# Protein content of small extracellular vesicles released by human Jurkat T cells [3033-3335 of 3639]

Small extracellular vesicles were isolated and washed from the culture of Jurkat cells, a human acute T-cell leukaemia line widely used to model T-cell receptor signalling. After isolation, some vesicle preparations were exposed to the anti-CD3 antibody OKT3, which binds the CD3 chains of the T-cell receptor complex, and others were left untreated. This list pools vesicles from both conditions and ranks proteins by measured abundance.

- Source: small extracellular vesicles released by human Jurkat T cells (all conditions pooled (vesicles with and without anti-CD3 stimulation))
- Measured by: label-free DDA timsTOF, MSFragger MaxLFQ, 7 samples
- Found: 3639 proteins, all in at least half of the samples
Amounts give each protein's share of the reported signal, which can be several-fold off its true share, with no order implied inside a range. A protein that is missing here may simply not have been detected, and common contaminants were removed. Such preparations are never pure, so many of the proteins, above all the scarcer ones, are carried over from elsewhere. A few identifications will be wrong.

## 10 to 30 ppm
- AAK1 – AP2-associated protein kinase 1 [Q2M2I8]
- AATF – Protein AATF [Q9NY61]
- ABCF3 – ATP-binding cassette sub-family F member 3 [Q9NUQ8]
- AGO2 – Protein argonaute-2 [Q9UKV8]
- AHCTF1 – Protein ELYS [Q8WYP5]
- AHCYL2 – Adenosylhomocysteinase 3 [Q96HN2]
- AP3M2 – AP-3 complex subunit mu-2 [P53677]
- API5 – Apoptosis inhibitor 5 [Q9BZZ5]
- APOBEC3C – DNA dC->dU-editing enzyme APOBEC-3C [Q9NRW3]
- ARFGAP3 – ADP-ribosylation factor GTPase-activating protein 3 [Q9NP61]
- ARFIP1 – Arfaptin-1 [P53367]
- ARHGAP26 – Rho GTPase-activating protein 26 [Q9UNA1]
- ARID2 – AT-rich interactive domain-containing protein 2 [Q68CP9]
- ARIH1 – E3 ubiquitin-protein ligase ARIH1 [Q9Y4X5]
- ARL13B – ADP-ribosylation factor-like protein 13B [Q3SXY8]
- ASCC3 – Activating signal cointegrator 1 complex subunit 3 [Q8N3C0]
- ASF1A – Histone chaperone ASF1A [Q9Y294]
- ASRGL1 – Isoaspartyl peptidase/L-asparaginase [Q7L266]
- ATG5 – Autophagy protein 5 [Q9H1Y0]
- AZGP1 – Zinc-alpha-2-glycoprotein [P25311]
- B4GAT1 – Beta-1,4-glucuronyltransferase 1 [O43505]
- BCAP31 – B-cell receptor-associated protein 31 [P51572]
- BECN1 – Beclin-1 [Q14457]
- BID – BH3-interacting domain death agonist [P55957]
- BIN1 – Myc box-dependent-interacting protein 1 [O00499]
- BRAF – Serine/threonine-protein kinase B-raf [P15056]
- C17orf75 – Protein Njmu-R1 [Q9HAS0]
- CASP2 – Caspase-2 [P42575]
- CBLL1 – E3 ubiquitin-protein ligase Hakai [Q75N03]
- CD59 – CD59 glycoprotein [P13987]
- CHD1L – Chromodomain-helicase-DNA-binding protein 1-like [Q86WJ1]
- CHEK2 – Serine/threonine-protein kinase Chk2 [O96017]
- CHSY1 – Chondroitin sulfate synthase 1 [Q86X52]
- CLCN6 – H(+)/Cl(-) exchange transporter 6 [P51797]
- CMA1 – Chymase [P23946]
- CNOT8 – CCR4-NOT transcription complex subunit 8 [Q9UFF9]
- COG3 – Conserved oligomeric Golgi complex subunit 3 [Q96JB2]
- COMMD10 – COMM domain-containing protein 10 [Q9Y6G5]
- CORO1B – Coronin-1B [Q9BR76]
- CP – Ceruloplasmin [P00450]
- CPOX – Oxygen-dependent coproporphyrinogen-III oxidase, mitochondrial [P36551]
- CRK – Adapter molecule crk [P46108]
- CSTF3 – Cleavage stimulation factor subunit 3 [Q12996]
- CTSB – Cathepsin B [P07858]
- CTSC – Dipeptidyl peptidase 1 [P53634]
- DCAF13 – DDB1- and CUL4-associated factor 13 [Q9NV06]
- DCTN6 – Dynactin subunit 6 [O00399]
- DDX47 – Probable ATP-dependent RNA helicase DDX47 [Q9H0S4]
- DDX50 – ATP-dependent RNA helicase DDX50 [Q9BQ39]
- DDX55 – ATP-dependent RNA helicase DDX55 [Q8NHQ9]
- DDX56 – Probable ATP-dependent RNA helicase DDX56 [Q9NY93]
- DENND1B – DENN domain-containing protein 1B [Q6P3S1]
- DGKZ – Diacylglycerol kinase zeta [Q13574]
- DHX35 – Probable ATP-dependent RNA helicase DHX35 [Q9H5Z1]
- DIAPH2 – Protein diaphanous homolog 2 [O60879]
- DLAT – Dihydrolipoyllysine-residue acetyltransferase component of pyruvate dehydrogenase complex, mitochondrial [P10515]
- DMAP1 – DNA methyltransferase 1-associated protein 1 [Q9NPF5]
- DMBT1 – Scavenger receptor cysteine-rich domain-containing protein DMBT1 [Q9UGM3]
- DMXL2 – DmX-like protein 2 [Q8TDJ6]
- DNAJB2 – DnaJ homolog subfamily B member 2 [P25686]
- DNM1 – Dynamin-1 [Q05193]
- DNPH1 – 5-hydroxymethyl-dUMP N-hydrolase [O43598]
- DOCK9 – Dedicator of cytokinesis protein 9 [Q9BZ29]
- DOK2 – Docking protein 2 [O60496]
- DPP8 – Dipeptidyl peptidase 8 [Q6V1X1]
- DR1 – Protein Dr1 [Q01658]
- DTYMK – Thymidylate kinase [P23919]
- DUS2 – tRNA-dihydrouridine(20) synthase [NAD(P)+]-like [Q9NX74]
- EDC3 – Enhancer of mRNA-decapping protein 3 [Q96F86]
- EGLN1 – Egl nine homolog 1 [Q9GZT9]
- EIF4E2 – Eukaryotic translation initiation factor 4E type 2 [O60573]
- EPB41L4B – Band 4.1-like protein 4B [Q9H329]
- EPS15 – Epidermal growth factor receptor substrate 15 [P42566]
- ERCC4 – DNA repair endonuclease XPF [Q92889]
- FAM120B – Constitutive coactivator of peroxisome proliferator-activated receptor gamma [Q96EK7]
- FAM98C – Protein FAM98C [Q17RN3]
- FBXO3 – F-box only protein 3 [Q9UK99]
- FBXO4 – F-box only protein 4 [Q9UKT5]
- FCHO1 – F-BAR domain only protein 1 [O14526]
- FGD3 – FYVE, RhoGEF and PH domain-containing protein 3 [Q5JSP0]
- FLAD1 – FAD synthase [Q8NFF5]
- FNBP1L – Formin-binding protein 1-like [Q5T0N5]
- FSCN1 – Fascin [Q16658]
- GALK2 – N-acetylgalactosamine kinase [Q01415]
- GATAD2B – Transcriptional repressor p66-beta [Q8WXI9]
- GBF1 – Golgi-specific brefeldin A-resistance guanine nucleotide exchange factor 1 [Q92538]
- GIMAP1 – GTPase IMAP family member 1 [Q8WWP7]
- GLYR1 – Cytokine-like nuclear factor N-PAC [Q49A26]
- GOPC – Golgi-associated PDZ and coiled-coil motif-containing protein [Q9HD26]
- GOSR1 – Golgi SNAP receptor complex member 1 [O95249]
- GPC1 – Glypican-1 [P35052]
- GPX3 – Glutathione peroxidase 3 [P22352]
- GTF2B – Transcription initiation factor IIB [Q00403]
- GYG1 – Glycogenin-1 [P46976]
- HAUS3 – HAUS augmin-like complex subunit 3 [Q68CZ6]
- HAUS4 – HAUS augmin-like complex subunit 4 [Q9H6D7]
- HAUS5 – HAUS augmin-like complex subunit 5 [O94927]
- HAUS6 – HAUS augmin-like complex subunit 6 [Q7Z4H7]
- HDAC7 – Histone deacetylase 7 [Q8WUI4]
- HDGF – Hepatoma-derived growth factor [P51858]
- HDGFL3 – Hepatoma-derived growth factor-related protein 3 [Q9Y3E1]
- HDHD2 – Haloacid dehalogenase-like hydrolase domain-containing protein 2 [Q9H0R4]
- HEATR1 – HEAT repeat-containing protein 1 [Q9H583]
- HEATR5B – HEAT repeat-containing protein 5B [Q9P2D3]
- HECA – Headcase protein homolog [Q9UBI9]
- HEG1 – Protein HEG homolog 1 [Q9ULI3]
- HMGB3 – High mobility group protein B3 [O15347]
- HNRNPLL – Heterogeneous nuclear ribonucleoprotein L-like [Q8WVV9]
- HOOK3 – Protein Hook homolog 3 [Q86VS8]
- HSPA13 – Heat shock 70 kDa protein 13 [P48723]
- HSPE1 – 10 kDa heat shock protein, mitochondrial [P61604]
- HYCC1 – Hyccin [Q9BYI3]
- IGF1R – Insulin-like growth factor 1 receptor [P08069]
- ILDR2 – Immunoglobulin-like domain-containing receptor 2 [Q71H61]
- IMMT – MICOS complex subunit MIC60 [Q16891]
- IMPDH1 – Inosine-5'-monophosphate dehydrogenase 1 [P20839]
- INPP5A – Inositol polyphosphate-5-phosphatase A [Q14642]
- INTS15 – Integrator complex subunit 15 [Q96N11]
- INTS4 – Integrator complex subunit 4 [Q96HW7]
- INTS8 – Integrator complex subunit 8 [Q75QN2]
- ITFG2 – KICSTOR complex protein ITFG2 [Q969R8]
- KATNA1 – Katanin p60 ATPase-containing subunit A1 [O75449]
- KIDINS220 – Kinase D-interacting substrate of 220 kDa [Q9ULH0]
- KIF20A – Kinesin-like protein KIF20A [O95235]
- KIF3A – Kinesin-like protein KIF3A [Q9Y496]
- KLHDC4 – Kelch domain-containing protein 4 [Q8TBB5]
- KLHL36 – Kelch-like protein 36 [Q8N4N3]
- LARP7 – La-related protein 7 [Q4G0J3]
- LEO1 – RNA polymerase-associated protein LEO1 [Q8WVC0]
- LGALS8 – Galectin-8 [O00214]
- LIMD2 – LIM domain-containing protein 2 [Q9BT23]
- LRCH1 – Leucine-rich repeat and calponin homology domain-containing protein 1 [Q9Y2L9]
- LRRC8A – Volume-regulated anion channel subunit LRRC8A [Q8IWT6]
- LRRFIP1 – Leucine-rich repeat flightless-interacting protein 1 [Q32MZ4]
- LSAMP – Limbic system-associated membrane protein [Q13449]
- LSG1 – Large subunit GTPase 1 homolog [Q9H089]
- MAN1A2 – Mannosyl-oligosaccharide 1,2-alpha-mannosidase IB [O60476]
- MAP2K4 – Dual specificity mitogen-activated protein kinase kinase 4 [P45985]
- MAP2K7 – Dual specificity mitogen-activated protein kinase kinase 7 [O14733]
- MAP7D1 – MAP7 domain-containing protein 1 [Q3KQU3]
- MAPKAP1 – Target of rapamycin complex 2 subunit MAPKAP1 [Q9BPZ7]
- MARVELD1 – MARVEL domain-containing protein 1 [Q9BSK0]
- MAT1A – S-adenosylmethionine synthase isoform type-1 [Q00266]
- MAU2 – MAU2 chromatid cohesion factor homolog [Q9Y6X3]
- MCAT – Malonyl-CoA-acyl carrier protein transacylase, mitochondrial [Q8IVS2]
- MEN1 – Menin [O00255]
- METTL13 – eEF1A lysine and N-terminal methyltransferase [Q8N6R0]
- MIDEAS – Mitotic deacetylase-associated SANT domain protein [Q6PJG2]
- MIER1 – Mesoderm induction early response protein 1 [Q8N108]
- MIS12 – Protein MIS12 homolog [Q9H081]
- MLH1 – DNA mismatch repair protein Mlh1 [P40692]
- MLST8 – Target of rapamycin complex subunit LST8 [Q9BVC4]
- MOCS2 – Molybdopterin synthase catalytic subunit [O96007]
- MRGBP – MRG/MORF4L-binding protein [Q9NV56]
- MTMR12 – Myotubularin-related protein 12 [Q9C0I1]
- MTMR14 – Phosphatidylinositol-3,5-bisphosphate 3-phosphatase MTMR14 [Q8NCE2]
- MTR – Methionine synthase [Q99707]
- NAA30 – N-alpha-acetyltransferase 30 [Q147X3]
- NADSYN1 – Glutamine-dependent NAD(+) synthetase [Q6IA69]
- NAPRT – Nicotinate phosphoribosyltransferase [Q6XQN6]
- NCS1 – Neuronal calcium sensor 1 [P62166]
- NDST3 – Bifunctional heparan sulfate N-deacetylase/N-sulfotransferase 3 [O95803]
- NKRF – NF-kappa-B-repressing factor [O15226]
- NMT2 – Glycylpeptide N-tetradecanoyltransferase 2 [O60551]
- NOP14 – Nucleolar protein 14 [P78316]
- NOTCH3 – Neurogenic locus notch homolog protein 3 [Q9UM47]
- NSMAF – Protein FAN [Q92636]
- NSUN6 – tRNA (cytosine(72)-C(5))-methyltransferase NSUN6 [Q8TEA1]
- NUDT15 – Nucleotide triphosphate diphosphatase NUDT15 [Q9NV35]
- NUP155 – Nuclear pore complex protein Nup155 [O75694]
- NUP188 – Nucleoporin NUP188 [Q5SRE5]
- OAS2 – 2'-5'-oligoadenylate synthase 2 [P29728]
- OCC1 – Overexpressed in colon carcinoma 1 protein [Q8TAD7]
- OGFR – Opioid growth factor receptor [Q9NZT2]
- OPA1 – Dynamin-like GTPase OPA1, mitochondrial [O60313]
- ORC4 – Origin recognition complex subunit 4 [O43929]
- PACS1 – Phosphofurin acidic cluster sorting protein 1 [Q6VY07]
- PARVB – Beta-parvin [Q9HBI1]
- PASK – PAS domain-containing serine/threonine-protein kinase [Q96RG2]
- PDE6D – Retinal rod rhodopsin-sensitive cGMP 3',5'-cyclic phosphodiesterase subunit delta [O43924]
- PDLIM5 – PDZ and LIM domain protein 5 [Q96HC4]
- PDXP – Chronophin [Q96GD0]
- PELP1 – Proline-, glutamic acid- and leucine-rich protein 1 [Q8IZL8]
- PEPD – Xaa-Pro dipeptidase [P12955]
- PEX7 – Peroxisomal targeting signal 2 receptor [O00628]
- PGAP6 – Post-GPI attachment to proteins factor 6 [Q9HCN3]
- PGRMC2 – Membrane-associated progesterone receptor component 2 [O15173]
- PHKG2 – Phosphorylase b kinase gamma catalytic chain, liver/testis isoform [P15735]
- PHLDB3 – Pleckstrin homology-like domain family B member 3 [Q6NSJ2]
- PI4K2B – Phosphatidylinositol 4-kinase type 2-beta [Q8TCG2]
- PIK3C2A – Phosphatidylinositol 4-phosphate 3-kinase C2 domain-containing subunit alpha [O00443]
- PIK3C2B – Phosphatidylinositol 4-phosphate 3-kinase C2 domain-containing subunit beta [O00750]
- PIKFYVE – 1-phosphatidylinositol 3-phosphate 5-kinase [Q9Y2I7]
- PKN2 – Serine/threonine-protein kinase N2 [Q16513]
- PLAUR – Urokinase plasminogen activator surface receptor [Q03405]
- PLCB1 – 1-phosphatidylinositol 4,5-bisphosphate phosphodiesterase beta-1 [Q9NQ66]
- PLCG2 – 1-phosphatidylinositol 4,5-bisphosphate phosphodiesterase gamma-2 [P16885]
- PLEKHA1 – Pleckstrin homology domain-containing family A member 1 [Q9HB21]
- PLEKHA2 – Pleckstrin homology domain-containing family A member 2 [Q9HB19]
- PLEKHF2 – Pleckstrin homology domain-containing family F member 2 [Q9H8W4]
- PMS2 – Mismatch repair endonuclease PMS2 [P54278]
- PNKP – Bifunctional polynucleotide phosphatase/kinase [Q96T60]
- POC1A – POC1 centriolar protein homolog A [Q8NBT0]
- POLR1E – DNA-directed RNA polymerase I subunit RPA49 [Q9GZS1]
- POLR3E – DNA-directed RNA polymerase III subunit RPC5 [Q9NVU0]
- POR – NADPH--cytochrome P450 reductase [P16435]
- PPM1F – Protein phosphatase 1F [P49593]
- PPP1R9B – Neurabin-2 [Q96SB3]
- PRKCI – Protein kinase C iota type [P41743]
- PRMT7 – Protein arginine N-methyltransferase 7 [Q9NVM4]
- PSTPIP1 – Proline-serine-threonine phosphatase-interacting protein 1 [O43586]
- QSOX2 – Sulfhydryl oxidase 2 [Q6ZRP7]
- RAB3IP – Rab-3A-interacting protein [Q96QF0]
- RABEP1 – Rab GTPase-binding effector protein 1 [Q15276]
- RABGAP1L – Rab GTPase-activating protein 1-like [Q5R372]
- RABL2B – Rab-like protein 2B [Q9UNT1]
- RASA1 – Ras GTPase-activating protein 1 [P20936]
- RBMX2 – RNA-binding motif protein, X-linked 2 [Q9Y388]
- RICTOR – Rapamycin-insensitive companion of mTOR [Q6R327]
- RIGI – Antiviral innate immune response receptor RIG-I [O95786]
- RIOK1 – Serine/threonine-protein kinase RIO1 [Q9BRS2]
- RIPOR2 – Rho family-interacting cell polarization regulator 2 [Q9Y4F9]
- RNF7 – RING-box protein 2 [Q9UBF6]
- RRM2B – Ribonucleoside-diphosphate reductase subunit M2 B [Q7LG56]
- RRN3 – RNA polymerase I-specific transcription initiation factor RRN3 [Q9NYV6]
- RTF1 – RNA polymerase-associated protein RTF1 homolog [Q92541]
- SAR1B – Small COPII coat GTPase SAR1B [Q9Y6B6]
- SATB1 – DNA-binding protein SATB1 [Q01826]
- SEC14L1 – SEC14-like protein 1 [Q92503]
- SEPHS1 – Selenide, water dikinase 1 [P49903]
- SERGEF – Secretion-regulating guanine nucleotide exchange factor [Q9UGK8]
- SF3B5 – Splicing factor 3B subunit 5 [Q9BWJ5]
- SH3GLB1 – Endophilin-B1 [Q9Y371]
- SH3GLB2 – Endophilin-B2 [Q9NR46]
- SIRT5 – NAD-dependent protein deacylase sirtuin-5, mitochondrial [Q9NXA8]
- SLC20A2 – Sodium-dependent phosphate transporter 2 [Q08357]
- SLC4A4 – Electrogenic sodium bicarbonate cotransporter 1 [Q9Y6R1]
- SLC9A1 – Sodium/hydrogen exchanger 1 [P19634]
- SMAD9 – Mothers against decapentaplegic homolog 9 [O15198]
- SNRPC – U1 small nuclear ribonucleoprotein C [P09234]
- SNX3 – Sorting nexin-3 [O60493]
- SNX8 – Sorting nexin-8 [Q9Y5X2]
- SP3 – Transcription factor Sp3 [Q02447]
- SPRED2 – Sprouty-related, EVH1 domain-containing protein 2 [Q7Z698]
- SRGAP3 – SLIT-ROBO Rho GTPase-activating protein 3 [O43295]
- STAU2 – Double-stranded RNA-binding protein Staufen homolog 2 [Q9NUL3]
- STK3 – Serine/threonine-protein kinase 3 [Q13188]
- SYNJ2 – Synaptojanin-2 [O15056]
- TAB1 – TGF-beta-activated kinase 1 and MAP3K7-binding protein 1 [Q15750]
- TACC1 – Transforming acidic coiled-coil-containing protein 1 [O75410]
- TAF5 – Transcription initiation factor TFIID subunit 5 [Q15542]
- TAF6 – Transcription initiation factor TFIID subunit 6 [P49848]
- TAF6L – TAF6-like RNA polymerase II p300/CBP-associated factor-associated factor 65 kDa subunit 6L [Q9Y6J9]
- TBC1D10C – Carabin [Q8IV04]
- TBC1D2B – TBC1 domain family member 2B [Q9UPU7]
- TECR – Very-long-chain enoyl-CoA reductase [Q9NZ01]
- TGFBRAP1 – Transforming growth factor-beta receptor-associated protein 1 [Q8WUH2]
- THAP12 – 52 kDa repressor of the inhibitor of the protein kinase [O43422]
- TIA1 – Cytotoxic granule associated RNA binding protein TIA1 [P31483]
- TIMELESS – Protein timeless homolog [Q9UNS1]
- TIMM50 – Mitochondrial import inner membrane translocase subunit TIM50 [Q3ZCQ8]
- TMED2 – Transmembrane emp24 domain-containing protein 2 [Q15363]
- TMED3 – Transmembrane emp24 domain-containing protein 3 [Q9Y3Q3]
- TMED7 – Transmembrane emp24 domain-containing protein 7 [Q9Y3B3]
- TMEM237 – Transmembrane protein 237 [Q96Q45]
- TMX1 – Thioredoxin-related transmembrane protein 1 [Q9H3N1]
- TOP3A – DNA topoisomerase 3-alpha [Q13472]
- TOR1B – Torsin-1B [O14657]
- TREX1 – Three-prime repair exonuclease 1 [Q9NSU2]
- TRMT1L – tRNA (guanine(27)-N(2))-dimethyltransferase [Q7Z2T5]
- TRPV2 – Transient receptor potential cation channel subfamily V member 2 [Q9Y5S1]
- TTL – Tubulin--tyrosine ligase [Q8NG68]
- TUBE1 – Tubulin epsilon chain [Q9UJT0]
- TUBGCP5 – Gamma-tubulin complex component 5 [Q96RT8]
- TUFM – Elongation factor Tu, mitochondrial [P49411]
- TULP3 – Tubby-related protein 3 [O75386]
- TWF1 – Twinfilin-1 [Q12792]
- TYW3 – tRNA wybutosine-synthesizing protein 3 homolog [Q6IPR3]
- UBE2F – NEDD8-conjugating enzyme UBE2F [Q969M7]
- UBE2G1 – Ubiquitin-conjugating enzyme E2 G1 [P62253]
- UBQLN2 – Ubiquilin-2 [Q9UHD9]
- UBR2 – E3 ubiquitin-protein ligase UBR2 [Q8IWV8]
- UBR7 – Putative E3 ubiquitin-protein ligase UBR7 [Q8N806]
- UBTD2 – Ubiquitin domain-containing protein 2 [Q8WUN7]
- UCHL3 – Ubiquitin carboxyl-terminal hydrolase isozyme L3 [P15374]
- ULBP1 – UL16-binding protein 1 [Q9BZM6]
- UPRT – Uracil phosphoribosyltransferase homolog [Q96BW1]
- USP48 – Ubiquitin carboxyl-terminal hydrolase 48 [Q86UV5]
- VAMP4 – Vesicle-associated membrane protein 4 [O75379]
- VIRMA – Protein virilizer homolog [Q69YN4]
- VPS39 – Vam6/Vps39-like protein [Q96JC1]
- WAS – Actin nucleation-promoting factor WAS [P42768]
- WASHC5 – WASH complex subunit 5 [Q12768]
- WDR41 – WD repeat-containing protein 41 [Q9HAD4]
- WDR54 – WD repeat-containing protein 54 [Q9H977]
- WDR59 – GATOR2 complex protein WDR59 [Q6PJI9]
- WDR74 – WD repeat-containing protein 74 [Q6RFH5]
- WDR91 – WD repeat-containing protein 91 [A4D1P6]
- XRCC1 – DNA repair protein XRCC1 [P18887]
- ZFC3H1 – Zinc finger C3H1 domain-containing protein [O60293]
- ZFYVE1 – Zinc finger FYVE domain-containing protein 1 [Q9HBF4]
- ZMYND8 – MYND-type zinc finger-containing chromatin reader ZMYND8 [Q9ULU4]
- ZNF22 – Zinc finger protein 22 [P17026]